Mus musculus Rgmb (Repulsive guidance molecule B)

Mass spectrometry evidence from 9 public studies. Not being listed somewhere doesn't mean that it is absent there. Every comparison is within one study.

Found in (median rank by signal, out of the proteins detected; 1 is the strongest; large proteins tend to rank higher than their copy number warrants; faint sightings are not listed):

  cerebrospinal fluid: no. 490 of 1800 (5 studies, 370 to 830)
  urine: no. 920 of 2000 (1 study)
  cortical neurons: no. 4500 of 6900 (1 study)
  primary neurons: no. 5800 of 9200 (1 study)

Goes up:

  testes of postnatal day 14 mice; Stra8-Cre Rnu11 (U11 snRNA) knockout vs control: 1.7x (n=3)